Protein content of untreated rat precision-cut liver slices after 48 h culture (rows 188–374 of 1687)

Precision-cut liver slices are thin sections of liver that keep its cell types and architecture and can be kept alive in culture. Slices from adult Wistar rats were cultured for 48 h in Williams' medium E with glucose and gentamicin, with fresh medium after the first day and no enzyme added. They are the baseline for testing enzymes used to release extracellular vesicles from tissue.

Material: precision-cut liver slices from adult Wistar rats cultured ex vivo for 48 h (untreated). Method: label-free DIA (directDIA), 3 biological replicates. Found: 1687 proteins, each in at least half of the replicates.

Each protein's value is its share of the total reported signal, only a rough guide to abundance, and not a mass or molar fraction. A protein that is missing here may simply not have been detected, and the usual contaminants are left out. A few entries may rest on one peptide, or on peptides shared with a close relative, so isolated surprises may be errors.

  Dld  0.11%
  Cnnm4  0.11%
  Acadvl  0.11%
  Auh  0.11%
  Ugt2b15  0.11%
  Vdac3  0.11%
  Pygl  0.11%
  Pgrmc1  0.11%
  Rps9  0.11%
  Apob  0.11%
  Dlst  0.11%
  Cyp2c11  0.1%
  Atp5pb  0.1%
  Cyb5a  0.1%
  Pdha1  0.1%
  Slc27a2  0.1%
  Dpys  0.1%
  Snd1  0.098%
  Hpx  0.098%
  Ech1  0.097%
  Cyp4a2  0.097%
  Csad  0.097%
  Ugt2b1  0.096%
  Cpq  0.094%
  Fga  0.093%
  Haao  0.093%
  Cycs  0.092%
  Fh  0.092%
  Gstt2  0.092%
  Gda  0.091%
  C3  0.09%
  Eci1  0.09%
  Ppib  0.09%
  Cox6c2  0.09%
  Rpl15  0.09%
  Acadsb  0.089%
  Glyctk  0.089%
  Tuba1c  0.089%
  Khk  0.089%
  Sdc4  0.089%
  Krt19  0.089%
  Cyp2d4  0.088%
  Por  0.088%
  Rps16  0.088%
  Lman1  0.088%
  Sdha  0.088%
  Rpl3  0.087%
  Maoa  0.087%
  Rps6  0.087%
  Clu  0.086%
  Akr1c18  0.086%
  Gdi2  0.085%
  Hsd3b5  0.085%
  Slc25a11  0.085%
  Tufm  0.085%
  Sord  0.084%
  Eef1g  0.084%
  Pccb  0.084%
  Cct3  0.084%
  Acads  0.083%
  Dhtkd1  0.083%
  Gpd1  0.082%
  Sec31a  0.082%
  Rpl13  0.082%
  Rps2  0.082%
  Dhcr7  0.081%
  Hibadh  0.081%
  Hdlbp  0.081%
  Vdac2  0.081%
  Ehhadh  0.08%
  Ak4  0.08%
  Slc25a15  0.079%
  Abat  0.079%
  Hnrnpa2b1  0.079%
  Qdpr  0.079%
  Fmo3  0.079%
  Bckdha  0.077%
  Rpl14  0.077%
  Hal  0.077%
  Crp  0.076%
  Hnrnpk  0.075%
  Dlat  0.075%
  Nsdhl  0.075%
  Uqcrfs1  0.075%
  Cct4  0.075%
  Aox3  0.075%
  Acaa1a  0.074%
  Pgd  0.074%
  Hsd17b13  0.073%
  Arhgdia  0.073%
  Mogs  0.073%
  Prdx4  0.073%
  Ssr4  0.072%
  Asl  0.072%
  Hmgcl  0.071%
  Hyou1  0.071%
  Rpl11  0.071%
  Rpl7  0.071%
  Gpx1  0.07%
  Sfxn1  0.07%
  Cyp2d26  0.07%
  Sdhb  0.069%
  Tars1  0.069%
  Hba1  0.069%
  Gstz1  0.069%
  Acad11  0.068%
  Rplp0  0.068%
  Cyp2c70  0.068%
  Rpl19  0.068%
  Ywhaq  0.068%
  Lonp1  0.068%
  Aco2  0.068%
  Dad1  0.068%
  Ftcd  0.067%
  Eef1d  0.067%
  Serpina1  0.066%
  Tmt1b  0.066%
  Ncl  0.066%
  Park7  0.066%
  Rps7  0.066%
  Rps8  0.066%
  Gckr  0.066%
  Acot2  0.066%
  Cyb5r3  0.065%
  Cyp2d3  0.065%
  Rps18  0.065%
  Rps14  0.065%
  Sod1  0.064%
  Esd  0.064%
  Ces1f  0.064%
  Ndufs1  0.064%
  Gnmt  0.063%
  Rps15a  0.062%
  Arf1  0.062%
  Wdr1  0.062%
  Rpl12  0.062%
  Cyp2d1  0.061%
  Hsd17b11  0.061%
  Pcca  0.061%
  Hp  0.061%
  Ywhag  0.061%
  Rpl13a  0.06%
  Pgk1  0.06%
  Atp5f1d  0.06%
  Ran  0.059%
  Nadk2  0.059%
  Dpp4  0.059%
  Cmbl  0.059%
  Cfl1  0.059%
  Ssr1  0.058%
  Idh2  0.058%
  Cs  0.058%
  Mthfd1  0.057%
  Uggt1  0.057%
  Pcbd1  0.057%
  Slc25a1  0.057%
  Hnrnpu  0.056%
  Cpt1a  0.056%
  Gss  0.056%
  Mccc2  0.055%
  Rab1A  0.055%
  Suclg1  0.055%
  Tpi1  0.055%
  Hpd  0.055%
  Rpl10a  0.055%
  Nme2  0.055%
  Atp1a1  0.055%
  Ak3  0.055%
  Serpina3n  0.054%
  Mpst  0.054%
  Pdhb  0.054%
  Cpt2  0.054%
  Sec61a1  0.054%
  Slc25a18  0.053%
  Tecr  0.053%
  Cct2  0.053%
  Erp29  0.053%
  Rps24  0.052%
  Myh10  0.052%
  Mccc1  0.052%
  Tcp1  0.052%
  C9  0.052%
  Taldo1  0.052%
  Mlec  0.052%
  Ugt2b7  0.051%
  Kmo  0.051%
  Adk  0.051%